Uncharacterized protein (ESYT1), Cavia porcellus [H0VS15]

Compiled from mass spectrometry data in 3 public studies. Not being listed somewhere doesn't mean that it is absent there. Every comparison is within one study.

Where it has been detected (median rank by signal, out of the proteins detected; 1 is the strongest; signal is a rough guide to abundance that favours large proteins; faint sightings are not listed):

  choroid; #260 of 6700 (1 study)
  sclera; #350 of 6100 (1 study)
  cochlea; #850 of 1300 (1 study)

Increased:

  aortic constriction plus isoproterenol heart failure vs sham control, in left ventricle free wall of guinea pig hearts: 1.4-fold (n=4)